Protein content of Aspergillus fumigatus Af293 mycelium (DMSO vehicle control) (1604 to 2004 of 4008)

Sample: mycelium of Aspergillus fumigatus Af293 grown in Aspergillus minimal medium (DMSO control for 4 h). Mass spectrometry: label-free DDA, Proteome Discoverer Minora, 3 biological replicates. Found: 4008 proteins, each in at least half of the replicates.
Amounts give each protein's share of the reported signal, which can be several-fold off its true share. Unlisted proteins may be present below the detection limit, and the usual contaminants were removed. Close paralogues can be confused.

rank,id,name,amount (ppm)
1604,Afu3g05500,Ortholog(s) have nuclear pore localization,52
1605,Afu6g11020,"Ortholog(s) have 3-hydroxypropionate dehydrogenase (NAD+) activity, role in propionyl-CoA catabolic process and mitochondrion localization",52
1606,Afu3g08420,Ortholog(s) have intracellular localization,51
1607,Afu4g10950,Putative 3-ketoacyl-coA thiolase peroxisomal A precursor with a predicted role in beta oxidation of fatty acids,51
1608,Afu2g13910,,51
1609,Afu5g05770,"1,3-beta-glucan synthase",51
1610,Afu2g05860,Putative golgi apparatus Ca2+/Mn2+ P-type ATPase,51
1611,Afu4g04810,Small Rab family GTPase,51
1612,Afu3g10840,Putative zinc knuckle transcription factor,51
1613,Afu4g05940,"Ortholog(s) have cytosol, nucleus localization",51
1614,Afu4g11012,"Ortholog(s) have role in regulation of mitotic sister chromatid segregation and cytosol, nuclear pericentric heterochromatin localization",51
1615,Afu5g01242,Ortholog of Aspergillus fumigatus A1163 : AFUB_049720,51
1616,Afu5g03760,Putative class III chitinase,51
1617,Afu2g14620,,51
1618,Afu2g12450,Putative hydroxymethylglutaryl-CoA lyase,51
1619,Afu7g06060,Putative siderophore transporter,51
1620,Afu5g10540,"Ortholog(s) have 1,4-alpha-glucan branching enzyme activity, role in glycogen biosynthetic process and cytoplasm localization",51
1621,Afu1g07520,"Ortholog(s) have cytosol, nucleus localization",51
1622,Afu6g06330,"Ortholog(s) have protein methyltransferase activity, rRNA (guanine) methyltransferase activity, tRNA (guanine-N2-)-methyltransferase activity",51
1623,Afu5g04080,Putative oxidosqualene:lanosterol cyclase (OSLC) with a role in protostadienol biosynthesis,51
1624,Afu2g04840,,51
1625,Afu5g12160,"Putative alpha-1,2-mannosyltransferase with a predicted role in N-linked protein glycosylation",50
1626,Afu2g06030,Ortholog(s) have structural constituent of ribosome activity and mitochondrial small ribosomal subunit localization,50
1627,Afu5g01780,,50
1628,Afu1g06570,Ortholog(s) have structural constituent of ribosome activity and mitochondrial small ribosomal subunit localization,50
1629,Afu5g01740,Putative deoxyhypusine synthase,50
1630,Afu6g12950,Trehalose-6-phosphate synthase,50
1631,Afu7g06430,,50
1632,Afu6g09000,"Ortholog(s) have chromatin binding, methylated histone binding activity and role in negative regulation of transcription from RNA polymerase II promoter",50
1633,Afu1g09550,,50
1634,Afu2g17820,Has domain(s) with predicted O-methyltransferase activity,50
1635,Afu1g12260,"Ortholog(s) have role in chromatin silencing at centromere, chromatin silencing at telomere and mitotic spindle, nucleolus localization",50
1636,Afu3g11370,"Has domain(s) with predicted structural constituent of ribosome activity, role in translation and ribosome localization",50
1637,Afu2g05110,"Ortholog(s) have U1 snRNP, U2 snRNP, cytosol localization",50
1638,Afu4g02920,,49
1639,Afu4g07110,,49
1640,Afu8g02550,Putative MFS peptide transporter,49
1641,Afu5g12270,"Ortholog(s) have mRNA binding activity, role in nuclear division, rRNA processing, ribosomal large subunit biogenesis and mitotic spindle pole body, n",49
1642,Afu5g08640,,49
1643,Afu4g10660,,49
1644,Afu2g03220,,49
1645,Afu6g02540,Has domain(s) with predicted actin binding activity,49
1646,Afu5g10660,Pentatricopeptide repeat protein,49
1647,Afu2g08640,,49
1648,Afu3g06450,"Protein O-mannosyltransferase, required for heat resistance, cell wall integrity, and normal conidiation and conidial germination",49
1649,Afu2g13290,GYF domain protein,49
1650,Afu1g02630,"Ortholog(s) have cytosol, nucleolus localization",49
1651,Afu5g12780,hypothetical protein,49
1652,Afu1g14420,Has domain(s) with predicted role in intracellular protein transport and intracellular localization,49
1653,Afu4g12590,Conidia-enriched protein of unknown function,49
1654,Afu7g05800,"Ortholog(s) have fructose-2,6-bisphosphate 2-phosphatase activity, role in glucose metabolic process and cytoplasm localization",49
1655,Afu2g03010,Putative cytochrome C subunit Vb,49
1656,Afu3g11955,"Ortholog of A. nidulans FGSC A4 : AN2853, A. niger CBS 513.88 : An02g07760, Aspergillus wentii : Aspwe1_0169180 and Aspergillus sydowii : Aspsy1_0042758",48
1657,Afu2g07600,Putative signal recognition particle protein,48
1658,Afu5g04270,,48
1659,Afu4g03000,Ortholog(s) have cytoplasm localization,48
1660,Afu2g16930,"Ortholog(s) have succinate:fumarate antiporter activity, role in acetate catabolic process, carbon utilization, fatty acid catabolic process, fumarat",48
1661,Afu4g14530,putative theta class glutathione s-transferase,48
1662,Afu1g07160,"Ortholog(s) have ubiquitin-specific protease activity, role in protein deubiquitination and cytosol, nucleus localization",48
1663,Afu2g02700,Ortholog(s) have mitochondrion localization,48
1664,Afu1g03940,,48
1665,Afu1g09950,Ortholog(s) have protein serine/threonine kinase inhibitor activity,48
1666,Afu4g07430,,48
1667,Afu1g02730,Putative mitochondrial phosphate carrier protein,48
1668,Afu3g00880,Putative adhesin protein,48
1669,Afu5g12680,,48
1670,Afu1g03110,"Ortholog(s) have structural constituent of ribosome activity, role in cytoplasmic translation and cytosolic large ribosomal subunit, nucleolus localization",48
1671,Afu3g06670,Putative pyridoxamine phosphate oxidase,48
1672,Afu1g13990,protein of unknown function,48
1673,Afu5g06510,,48
1674,Afu2g11040,"Has domain(s) with predicted ubiquitin-protein transferase activity, role in protein ubiquitination and ubiquitin ligase complex localization",48
1675,Afu4g04210,Putative secreted aminopeptidase,48
1676,Afu1g03620,,47
1677,Afu3g03700,Putative MFS sugar transporter,47
1678,Afu5g02990,Putative aromatic amino acid aminotransferase,47
1679,Afu7g00170,Prenyltransferase nscD,47
1680,Afu5g06770,"Ortholog(s) have role in cytoplasmic translation and cell tip, cytoplasm localization",47
1681,Afu5g13490,Ortholog(s) have structural constituent of ribosome activity and mitochondrial large ribosomal subunit localization,47
1682,Afu4g10740,Ortholog(s) have mitochondrial ribosome localization,47
1683,Afu2g05520,,47
1684,Afu2g04920,Ortholog(s) have nuclear periphery localization,47
1685,Afu4g04060,,47
1686,Afu2g13270,,47
1687,Afu6g05340,"Ortholog(s) have tryptophan-tRNA ligase activity, role in mitochondrial tryptophanyl-tRNA aminoacylation and mitochondrion localization",47
1688,Afu1g06660,protein of unknown function,47
1689,Afu2g12230,"Ortholog(s) have structural constituent of ribosome activity, role in mitochondrial translation and mitochondrial large ribosomal subunit localization",47
1690,Afu2g11330,"Ortholog(s) have role in cellular metal ion homeostasis, cellular response to biotic stimulus and cellular response to starvation, more",47
1691,Afu2g01050,"Ortholog(s) have protein transporter activity, unfolded protein binding activity and role in protein import into mitochondrial inner membrane, protein import in",47
1692,Afu2g11900,Putative pyruvate dehydrogenase kinase,46
1693,Afu6g06620,"Ortholog(s) have role in ER to Golgi vesicle-mediated transport and ER to Golgi transport vesicle, Golgi apparatus, endoplasmic reticulum localization",46
1694,Afu1g11780,,46
1695,Afu1g06700,"Predicted metacaspase, an aspartate-specific cysteine protease involved in apoptosis",46
1696,Afu7g02550,Xylitol dehydrogenase similar to xdhA,46
1697,Afu3g05460,Ortholog(s) have structural constituent of ribosome activity and mitochondrial large ribosomal subunit localization,46
1698,Afu1g09510,Putative GPI-anchored protein,46
1699,Afu5g13930,"Ortholog(s) have mRNA binding activity, role in cytoplasmic translation and cytoplasm, polysomal ribosome localization",46
1700,Afu2g05540,"Ortholog(s) have DNA binding activity, role in mRNA cis splicing, via spliceosome and Prp19 complex, cytosol, spliceosomal complex localization",46
1701,Afu7g05752,"Has domain(s) with predicted ATP binding, nucleoside-triphosphatase activity, nucleotide binding activity",46
1702,Afu3g06310,"Has domain(s) with predicted nucleic acid binding, nucleotide binding activity",46
1703,Afu1g14100,,46
1704,Afu6g08330,,46
1705,Afu6g07330,Putative type I methionine aminopeptidase,46
1706,Afu1g10040,"Ortholog(s) have role in ascospore formation, asexual sporulation resulting in formation of a cellular spore and mitochondrion, nucleus localization",46
1707,Afu5g11930,"Ortholog(s) have U1 snRNP, nucleolus localization",46
1708,Afu5g14330,12-oxophytodienoate reductase,45
1709,Afu7g03730,Ortholog(s) have mitochondrial ribosome localization,45
1710,Afu1g09500,"Ortholog(s) have phosphatidylinositol binding, ubiquitin binding, ubiquitin protein ligase activity",45
1711,Afu3g10600,"Ortholog(s) have role in vesicle-mediated transport and clathrin-coated vesicle, integral component of Golgi membrane localization",45
1712,Afu1g05720,Putative c-14 sterol reductase with a predicted role in ergosterol biosynthesis,45
1713,Afu3g08250,,45
1714,Afu1g06980,Ortholog(s) have structural constituent of ribosome activity and mitochondrial small ribosomal subunit localization,45
1715,Afu3g08370,,45
1716,Afu6g09330,protein of unknown function,45
1717,Afu1g04800,,45
1718,Afu2g04610,"Ortholog(s) have role in posttranslational protein targeting to membrane and TRC complex, nucleus localization",45
1719,Afu7g03650,"Ortholog(s) have cell division site, cytosol, mitotic spindle pole body, nucleus localization",45
1720,Afu2g08580,,45
1721,Afu7g01530,Ortholog(s) have role in spore germination,45
1722,Afu4g11900,,45
1723,Afu3g12560,Putative allantoicase,44
1724,Afu3g07230,"Ortholog(s) have phosphopantothenate--cysteine ligase activity, role in acetyl-CoA biosynthetic process from pantothenate, coenzyme A biosynthetic process a",44
1725,Afu2g04430,"Ortholog(s) have role in cellular manganese ion homeostasis, mitochondrion organization and fungal-type vacuole membrane localization",44
1726,Afu3g10340,Rho-type GTPase,44
1727,Afu4g11477,,44
1728,Afu7g06100,Putative acyl-coA dehydrogenase family protein with a predicted role in beta oxidation of fatty acids,44
1729,Afu1g11980,,44
1730,Afu3g13070,"Has domain(s) with predicted DNA binding, zinc ion binding activity",44
1731,Afu3g06820,,44
1732,Afu4g08640,,44
1733,Afu2g15580,,44
1734,Afu2g17180,"Ortholog(s) have Golgi apparatus, fungal-type vacuole membrane localization",44
1735,Afu1g17120,Elongation factor 1 gamma,44
1736,Afu2g12180,"Ortholog(s) have Golgi apparatus, endoplasmic reticulum, fungal-type vacuole membrane localization",44
1737,Afu4g08660,Oligosaccharyltransferase subunit ribophorin II with a predicted role in N-linked protein glycosylation,44
1738,Afu6g08170,,43
1739,Afu5g02000,Has domain(s) with predicted proline racemase activity,43
1740,Afu2g09470,,43
1741,Afu2g10150,Putative peroxisome biosynthesis protein,43
1742,Afu4g13390,,43
1743,Afu4g07140,,43
1744,Afu6g06325,"Ortholog(s) have RNA binding activity and role in mRNA splicing, via spliceosome, maturation of SSU-rRNA",43
1745,Afu5g13392,"Ortholog(s) have GTPase activity, protein homodimerization activity, role in mitochondrial fusion, mitochondrion localization and integral component of mit",43
1746,Afu1g14920,Putative peptidase D,43
1747,Afu1g16730,"Ortholog(s) have pseudouridine synthase activity, role in enzyme-directed rRNA pseudouridine synthesis, mRNA pseudouridine synthesis, snRNA pseudouri",43
1748,Afu3g06420,Has domain(s) with predicted DNA binding activity,43
1749,Afu1g11940,"Ortholog(s) have structural constituent of ribosome activity and mitochondrial large ribosomal subunit, nucleolus localization",43
1750,Afu6g02830,"Has domain(s) with predicted oxidoreductase activity, role in oxidation-reduction process and mitochondrion localization",43
1751,Afu5g04150,"Ortholog(s) have cytosol, nucleus localization",42
1752,Afu4g10760,"Ortholog(s) have oxidoreductase activity, role in very long-chain fatty acid metabolic process and endoplasmic reticulum membrane localization",42
1753,Afu8g05500,"COP9 signalosome subunit, putative",42
1754,Afu2g17100,Putative peroxin with a predicted role in peroxisome biogenesis,42
1755,Afu2g01570,,42
1756,Afu1g16330,Ortholog(s) have mRNA binding activity,42
1757,Afu7g05670,,42
1758,Afu1g06860,"Ortholog(s) have protein serine/threonine phosphatase activity and role in cellular response to cadmium ion, cellular response to drug, posit",42
1759,Afu2g05950,,42
1760,Afu2g17130,"Ortholog(s) have role in cellular response to nitrogen starvation and pheromone-dependent signal transduction involved in conjugation with cellular fusion, more",42
1761,Afu2g15430,Sorbitol/xylulose reductase,42
1762,Afu1g02830,,42
1763,Afu4g10930,Putative N-acetyltransferase superfamily protein,42
1764,Afu5g03700,,42
1765,Afu6g08410,Has domain(s) with predicted nucleus localization,42
1766,Afu6g07550,"Ortholog(s) have transcription regulatory region DNA binding activity, role in DNA methylation, chromatin silencing at telomere, histone H3-K9 methylation, regu",42
1767,Afu4g12630,Homoaconitase,41
1768,Afu4g14770,oxidosqualene:protostadienol cyclase,41
1769,Afu2g10690,Putative MFS phosphate transporter,41
1770,Afu8g05710,Putative major facilitator superfamily (MFS) sugar transporter,41
1771,Afu2g12880,Ortholog(s) have nucleus localization,41
1772,Afu3g05880,Ortholog(s) have cytosol localization,41
1773,Afu3g08300,,41
1774,Afu6g13140,,41
1775,Afu4g13130,,41
1776,Afu1g10400,"Ortholog(s) have nuclear pore, spindle pole body localization",41
1777,Afu4g09950,Ortholog(s) have endoplasmic reticulum localization,41
1778,Afu6g07120,Essential protein involved in nuclear movement,41
1779,Afu1g05520,Ortholog(s) have galactonate dehydratase activity and role in cellular carbohydrate catabolic process,41
1780,Afu2g15050,Ortholog(s) have GTPase activator activity,41
1781,Afu2g07770,Ras family GTPase protein,41
1782,Afu7g05420,,41
1783,Afu3g08030,Ortholog(s) have role in regulation of DNA methylation and nucleus localization,40
1784,Afu2g03390,Putative histone deacetylase,40
1785,Afu5g14890,,40
1786,Afu4g01580,Putative ankyrin repeat protein,40
1787,Afu4g11450,Ortholog(s) have Rho guanyl-nucleotide exchange factor activity,40
1788,Afu5g12310,"Ortholog(s) have pseudouridine synthase activity, role in mRNA pseudouridine synthesis, tRNA modification and mitochondrion, nucleus localization",40
1789,Afu6g04210,"Putative mannosyl-oligosaccharide glucosidase with a predicted role in trimming the terminal alpha-1,2-glucose residue in the N-glycan-processing pathway",40
1790,Afu5g08910,Putative 3-methylcrotonyl-CoA carboxylase subunit alpha,40
1791,Afu5g02840,,40
1792,Afu5g12370,Ortholog(s) have histone methyltransferase activity (H3-K4 specific) activity,39
1793,Afu5g09350,,39
1794,Afu2g15190,"Ortholog(s) have ribulose-phosphate 3-epimerase activity, role in pentose-phosphate shunt and cytosol, nucleus localization",39
1795,Afu2g05720,,39
1796,Afu6g03690,Putative P-type ATPase sodium pump,39
1797,Afu3g11280,Putative family 18 (class V) chitinase,39
1798,Afu3g11700,"Ortholog(s) have ubiquitin-specific protease activity, role in protein deubiquitination and mitochondrial outer membrane localization",39
1799,Afu3g12950,FAD-binding domain protein,39
1800,Afu2g11800,"Ortholog(s) have RNA cap binding, chromatin binding, mRNA binding activity and role in deadenylation-dependent decapping of nuclear-transcribed mRNA",39
1801,Afu6g04080,"Ortholog(s) have role in endocytosis and Golgi apparatus, cytosol, endocytic vesicle, nucleus localization",39
1802,Afu7g03860,"Ortholog(s) have DNA binding, RNA polymerase II activity, RNA-directed RNA polymerase activity, role in termination of RNA polymerase II transcription and DN",39
1803,Afu1g10460,Ortholog of Neosartorya fischeri NRRL 181 : NFIA_015190 and Aspergillus clavatus NRRL 1 : ACLA_025070,39
1804,Afu5g02510,,39
1805,Afu6g09190,M24 family metallopeptidase,39
1806,Afu3g08780,,39
1807,Afu3g06600,,39
1808,Afu1g09450,,39
1809,Afu1g10860,"Ortholog(s) have role in poly(A)+ mRNA export from nucleus and cytosol, nuclear periphery, nuclear pore outer ring, spindle pole body localization",39
1810,Afu6g12060,Putative monooxygenase (FAD),39
1811,Afu5g13040,,38
1812,Afu2g05800,Ortholog(s) have cytoplasm localization,38
1813,Afu2g03930,"Ortholog(s) have mitotic spindle, nucleus localization",38
1814,Afu6g09060,"Ortholog(s) have structural constituent of ribosome activity and mitochondrial large ribosomal subunit, nucleus localization",38
1815,Afu2g11380,,38
1816,Afu2g10350,Ortholog(s) have role in protein folding in endoplasmic reticulum and ER membrane protein complex localization,38
1817,Afu6g03530,Putative glutamine synthetase,38
1818,Afu2g15180,,38
1819,Afu4g03020,"Ortholog(s) have role in chromatin remodeling and Ino80 complex, cytosol localization",38
1820,Afu6g12490,,38
1821,Afu2g04520,"Iron-containing alcohol dehydrogenase, putative",38
1822,Afu6g13330,Putative RNA binding protein of unknown function,38
1823,Afu4g04318,Ortholog(s) have role in cellular copper ion homeostasis and yeast-form cell wall localization,38
1824,Afu5g02170,"Ortholog(s) have ATPase activity, DNA/DNA annealing activity, role in mitotic chromosome condensation and cytosol, nuclear condensin complex localization",38
1825,Afu1g16750,"Ortholog(s) have mitochondrion, plasma membrane localization",38
1826,Afu3g06120,"Ortholog(s) have di-trans,poly-cis-decaprenylcistransferase activity, trans-hexaprenyltranstransferase activity, role in ubiquinone biosynthetic process a",38
1827,Afu4g03460,Sterol Regulatory Element Binding Protein Family member,38
1828,Afu1g16500,"Ortholog(s) have cytosol, nucleus localization",38
1829,Afu2g08290,,38
1830,Afu3g12700,Putative UDP-galactofuranose transporter,38
1831,Afu3g05580,,38
1832,Afu1g17470,Putative high-affinity nitrate transporter,38
1833,Afu5g02660,Has domain(s) with predicted oxidoreductase activity and role in oxidation-reduction process,38
1834,Afu1g05590,,38
1835,Afu2g02010,Putative transmembrane domain protein,37
1836,Afu3g00350,,37
1837,Afu1g12160,Has domain(s) with predicted translation initiation factor activity and role in translational initiation,37
1838,Afu8g02730,"Ortholog(s) have mitochondrion, ribosome localization",37
1839,Afu5g14860,"Has domain(s) with predicted electron carrier activity, heme binding, iron ion binding, oxidoreductase activity, acting on paired donors, wi",37
1840,Afu7g03800,,37
1841,Afu4g05900,Transcript up-regulated in conidia exposed to neutrophils,37
1842,Afu1g10295,"ATP-dependent DNA helicase, putative",37
1843,Afu2g10290,Ortholog(s) have mitochondrial ribosome localization,37
1844,Afu6g14090,Putative glycophosphatidylinositol (GPI)-anchored cell wall protein,37
1845,Afu2g08920,GDSL Lipase/Acylhydrolase family protein,37
1846,Afu6g01830,,37
1847,Afu5g02870,Has domain(s) with predicted oxidoreductase activity and role in metabolic process,37
1848,Afu6g12570,Putative Epsin2,37
1849,Afu5g02650,protein of unknown function,37
1850,Afu2g15820,"Ortholog(s) have role in Golgi to vacuole transport, vacuole fusion and Golgi trans cisterna, endoplasmic reticulum, late endosome localization",37
1851,Afu1g07050,"Ortholog(s) have cytosol, nucleus localization",37
1852,Afu3g06360,,36
1853,Afu6g09080,"Ortholog(s) have cell cortex, mitotic spindle pole body localization",36
1854,Afu1g15920,"Ortholog(s) have ubiquitin-specific protease activity, role in cellular response to drug, protein deubiquitination and nuclear periphery localization",36
1855,Afu5g03310,,36
1856,Afu3g09390,AMMECR1 family protein,36
1857,Afu5g10490,Amidase,36
1858,Afu6g09980,Putative sphingolipid transporter,36
1859,Afu2g10280,"Ortholog(s) have carbonyl reductase (NADPH) activity and cytosol, nucleus localization",36
1860,Afu1g13480,"Ortholog(s) have ubiquinol-cytochrome-c reductase activity, role in aerobic respiration, mitochondrial electron transport, ubiquinol to cytochrome c and",36
1861,Afu5g06450,"Ortholog(s) have role in vacuole organization and cell division site, cytosol localization",36
1862,Afu6g13590,3-isopropylmalate dehydrogenase,36
1863,Afu2g05060,"Alternative oxidase, mediates the cyanide-insensitive respiratory pathway",36
1864,Afu7g00180,NAD-dependent epimerase/dehydratase,36
1865,Afu4g00760,,36
1866,Afu4g02970,Dual-function membrane protein that acts as a calcium-gated ion channel and calcium-dependent phospholipid scramblase,36
1867,Afu3g05560,Ortholog(s) have DNA translocase activity,35
1868,Afu4g06070,Ortholog(s) have role in regulation of translational elongation and cytosolic ribosome localization,35
1869,Afu2g05850,,35
1870,Afu5g04030,Ortholog(s) have structural constituent of ribosome activity and mitochondrial large ribosomal subunit localization,35
1871,Afu5g15060,,35
1872,Afu4g08880,"Ortholog(s) have glucose-6-phosphate 1-epimerase activity and cytoplasm, nucleus localization",35
1873,Afu3g11810,,35
1874,Afu2g03140,"Ortholog(s) have L-methionine-(S)-S-oxide reductase activity, peptide-methionine (S)-S-oxide reductase activity and role in L-methionine biosynthetic proc",35
1875,Afu7g03640,Ortholog(s) have nucleus localization,35
1876,Afu5g03130,,35
1877,Afu8g04880,,35
1878,Afu7g05015,Glyoxalase family protein,35
1879,Afu4g09960,,35
1880,Afu4g04310,"Ortholog(s) have cell cortex, cytosol, nucleus localization",35
1881,Afu1g04670,Putative PSP1 domain protein,35
1882,Afu1g09640,"Ortholog(s) have actin binding, cytoskeletal regulatory protein binding, enzyme activator activity",35
1883,Afu7g02620,"Has domain(s) with predicted DNA binding, DNA-directed RNA polymerase activity and role in transcription, DNA-templated",35
1884,Afu4g02940,,35
1885,Afu6g10460,Putative ceramide synthase membrane component,35
1886,Afu1g01640,,35
1887,Afu7g02070,AIF-like mitochondrial oxidoreductase,35
1888,Afu2g15710,,35
1889,Afu1g09170,"Ortholog(s) have kinase binding activity and role in conidiophore development, hyphal growth, regulation of kinase activity",34
1890,Afu3g11100,Ortholog(s) have role in mitochondrial respiratory chain complex III assembly and integral component of mitochondrial inner membrane localization,34
1891,Afu4g04800,Putative AAA family ATPase,34
1892,Afu1g05930,Ortholog(s) have protein serine/threonine kinase activity,34
1893,Afu6g03440,"fructosyl amino acid oxidase, putative",34
1894,Afu1g14770,"Ortholog(s) have mRNA binding, tRNA dihydrouridine synthase activity, role in tRNA modification and cytoplasm, nuclear periphery localization",34
1895,Afu2g15070,,34
1896,Afu2g16510,,34
1897,Afu2g08570,,34
1898,Afu2g02170,Putative nuclear condensin complex subunit,34
1899,Afu6g13990,O-acetyltransferase pyr7,34
1900,Afu5g06260,Ortholog(s) have role in chromatin remodeling and Ino80 complex localization,34
1901,Afu8g05580,Putative coenzyme A transferase,34
1902,Afu2g06310,,34
1903,Afu2g16120,Has domain(s) with predicted endoplasmic reticulum membrane localization,34
1904,Afu1g15820,Putative fatty acid hydroxylase with a possible role in the hydroxylation of a very long-chain fatty acid,34
1905,Afu1g05450,Parvulin-like peptidyl-prolyl cis-trans isomerase,34
1906,Afu2g01540,,34
1907,Afu1g03440,,34
1908,Afu1g12280,"Ortholog(s) have nucleocytoplasmic transporter activity, structural constituent of nuclear pore activity and role in NLS-bearing protein import into n",34
1909,Afu6g12620,Ortholog(s) have structural constituent of ribosome activity and mitochondrial large ribosomal subunit localization,34
1910,Afu4g08820,"Predicted GDP/GTP exchange factor for G proteins, required for conidiation",34
1911,Afu5g08450,,34
1912,Afu4g08190,Ortholog(s) have nucleolus localization,34
1913,Afu7g02350,"Ortholog(s) have role in conidium formation, syncytium formation by plasma membrane fusion and cell division site, cell tip, cytosol localization",34
1914,Afu6g02120,Galactofuranosyltransferase involved in biosynthesis of galactofuranose antigen of cell wall O-glycan,34
1915,Afu3g06410,Ortholog(s) have role in ubiquinone biosynthetic process and mitochondrial inner membrane localization,33
1916,Afu1g01750,Putative peptidyl-prolyl cis-trans isomerase,33
1917,Afu3g12900,Putative transporter,33
1918,Afu2g06090,Ortholog(s) have nucleus localization,33
1919,Afu2g01240,"Predicted invertase, involved in sugar metabolism",33
1920,Afu1g05070,"Ortholog(s) have cytosol, nucleus localization",33
1921,Afu5g11750,Putative LON domain serine protease,33
1922,Afu5g00720,Has domain(s) with predicted N-acetyltransferase activity,33
1923,Afu1g17630,,33
1924,Afu2g05430,,33
1925,Afu4g03330,,33
1926,Afu5g07740,"Ku70, component of the nonhomologous end-joining machinery",33
1927,Afu3g07030,Putative glutaminase A,33
1928,Afu3g08040,,33
1929,Afu3g01920,,33
1930,Afu5g05900,Ortholog(s) have protein serine/threonine kinase activity,33
1931,Afu4g11000,,33
1932,Afu1g15620,Putative DEAD box RNA helicase,33
1933,Afu1g05120,Ortholog(s) have endoplasmic reticulum localization,32
1934,Afu4g05915,"Ortholog(s) have cytosol, nucleus localization",32
1935,Afu5g13330,,32
1936,Afu2g13890,Putative annexin,32
1937,Afu1g09757,,32
1938,Afu4g12240,"Ortholog(s) have cytosol, nucleus localization",32
1939,Afu3g02380,"Ortholog(s) have role in mRNA cis splicing, via spliceosome and U2-type prespliceosome, U2AF, commitment complex, cytosol localization",32
1940,Afu7g05790,"Ortholog(s) have role in vacuole organization and cytosol, nucleus localization",32
1941,Afu2g10980,,32
1942,Afu1g11200,Ortholog of Aspergillus fumigatus A1163 : AFUB_010630,32
1943,Afu4g10480,Ortholog(s) have structural constituent of ribosome activity and mitochondrial large ribosomal subunit localization,32
1944,Afu5g10750,"Ortholog(s) have mitochondrion, ribosome localization",32
1945,Afu6g10620,,32
1946,Afu6g14290,,32
1947,Afu8g05670,Ortholog(s) have cytoplasm localization,32
1948,Afu2g13090,"Ortholog(s) have DNA binding, RNA polymerase II activity, RNA-directed RNA polymerase activity, role in response to drug, termination of RN",32
1949,Afu1g11790,,32
1950,Afu3g04200,"Ortholog(s) have tRNA (guanine-N2-)-methyltransferase activity, role in tRNA N2-guanine methylation and mitochondrion, nuclear inner membrane localization",32
1951,Afu1g17040,"Ortholog(s) have cytosol, nucleus localization",32
1952,Afu1g04230,Ortholog(s) have mitochondrion localization,32
1953,Afu2g10510,"Ortholog(s) have structural constituent of ribosome activity and fungal-type vacuole, mitochondrial large ribosomal subunit localization",32
1954,Afu7g02270,"Ortholog(s) have Rab guanyl-nucleotide exchange factor activity and role in ER to Golgi vesicle-mediated transport, intra-Golgi vesicle-mediated transport",31
1955,Afu4g07780,Putative mevalonate kinase,31
1956,Afu6g13530,,31
1957,Afu5g06610,"Ortholog(s) have glutathione synthase activity and role in cellular response to cadmium ion, detoxification of cadmium ion, glutathione biosyntheti",31
1958,Afu2g12030,"Ortholog(s) have H4 histone acetyltransferase activity, chromatin binding, histone acetyltransferase activity, histone binding activity",31
1959,Afu3g06690,Putative Rho-type GTPase,31
1960,Afu1g16290,Ortholog(s) have cytosol localization,31
1961,Afu4g10920,"Ortholog(s) have NADH dehydrogenase (ubiquinone) activity and role in mitochondrial respiratory chain complex I assembly, programmed cell death",31
1962,Afu2g13470,"Ortholog(s) have nucleotidase activity, role in pyrimidine nucleobase metabolic process and cytosol, nucleus localization",31
1963,Afu6g03400,Transcript up-regulated in conidia exposed to neutrophils,31
1964,Afu6g05080,"Ortholog(s) have cytosol, nucleus localization",31
1965,Afu2g16950,Transcript up-regulated in conidia exposed to neutrophils,31
1966,Afu6g13260,Predicted RanBP1 domain protein,31
1967,Afu8g00130,,31
1968,Afu2g10990,"Ortholog(s) have role in chromatin remodeling and Ino80 complex, cytosol localization",31
1969,Afu1g05410,"Ortholog(s) have mitotic spindle pole body, nucleus localization",31
1970,Afu1g04520,"Ortholog(s) have cytosol, nucleus localization",31
1971,Afu2g11110,"Ortholog(s) have ATPase activity, DNA/DNA annealing activity and role in mitotic chromosome condensation",31
1972,Afu4g10030,"Ortholog(s) have role in positive regulation of conjugation with cellular fusion and cytosol, nucleus localization",31
1973,Afu8g05040,"Has domain(s) with predicted catalytic activity, lyase activity and role in metabolic process",30
1974,Afu2g10810,Has domain(s) with predicted role in intracellular transport,30
1975,Afu5g08712,,30
1976,Afu5g08500,Has domain(s) with predicted catalytic activity,30
1977,Afu6g09140,Has domain(s) with predicted oxidoreductase activity and role in metabolic process,30
1978,Afu4g08590,Ortholog(s) have nucleus localization,30
1979,Afu2g07900,Putative APSES domain transcription factor,30
1980,Afu4g03990,"Ortholog(s) have role in protein targeting to mitochondrion and mitochondrial outer membrane, peroxisomal membrane localization",30
1981,Afu2g09180,"Ortholog(s) have role in retrograde vesicle-mediated transport, Golgi to ER and COPI vesicle coat, cytosol, nucleus localization",30
1982,Afu4g07670,,30
1983,Afu2g16550,,30
1984,Afu1g09620,Ortholog(s) have Golgi apparatus localization,30
1985,Afu6g04270,Putative MFS sugar transporter,30
1986,Afu5g12910,,30
1987,Afu4g10600,"Ortholog(s) have role in ER to Golgi vesicle-mediated transport, regulation of exocytosis and Golgi-associated vesicle, cellular bud neck, cellular b",30
1988,Afu5g13340,Ortholog(s) have magnesium-dependent protein serine/threonine phosphatase activity,30
1989,Afu2g09170,Ortholog(s) have cytosol localization,30
1990,Afu4g12110,Ortholog(s) have nucleolus localization,30
1991,Afu5g07130,"Ortholog(s) have GTPase activator activity, actin binding activity",30
1992,Afu2g12550,Has domain(s) with predicted role in transmembrane transport and integral component of membrane localization,30
1993,Afu2g13980,"Ortholog(s) have ATP-dependent DNA helicase activity, ATP-dependent DNA/RNA helicase activity, ATP-dependent RNA helicase activity, mRNA binding activity",30
1994,Afu3g06090,Ortholog(s) have SAGA complex localization,30
1995,Afu6g02770,Has domain(s) with predicted oxidoreductase activity and role in metabolic process,30
1996,Afu1g12950,"Ortholog(s) have role in post-Golgi vesicle-mediated transport and cellular bud tip, cytoplasm localization",29
1997,Afu1g15670,Putative laccase,29
1998,Afu6g12960,"Has domain(s) with predicted structural constituent of ribosome activity, role in translation and ribosome localization",29
1999,Afu1g16510,Has domain(s) with predicted heme binding activity,29
2000,Afu2g13030,"Ortholog(s) have phenylalanine-tRNA ligase activity, role in mitochondrial phenylalanyl-tRNA aminoacylation and mitochondrion localization",29
2001,Afu3g09720,Ortholog(s) have mRNA cleavage and polyadenylation specificity factor complex localization,29
2002,Afu1g11470,,29
2003,Afu3g07860,"Transmembrane glycosyltransferase, putative",29
2004,Afu2g02670,Ortholog(s) have endoplasmic reticulum localization,29